Title: Vacuolar protein sorting-associated protein 29 (VPS29), Canis lupus

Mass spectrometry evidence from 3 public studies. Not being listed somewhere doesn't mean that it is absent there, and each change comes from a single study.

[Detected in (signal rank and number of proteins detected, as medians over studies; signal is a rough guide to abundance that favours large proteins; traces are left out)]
endothelial colony-forming cells	#1400 of 7200 (1 study)
mammary tumor	#1200 of 2000 (1 study)

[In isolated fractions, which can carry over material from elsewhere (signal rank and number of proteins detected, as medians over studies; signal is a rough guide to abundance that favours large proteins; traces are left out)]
distal colon, mucus	#880 of 3600 (1 study)
jejunum, mucus	#900 of 3500 (1 study)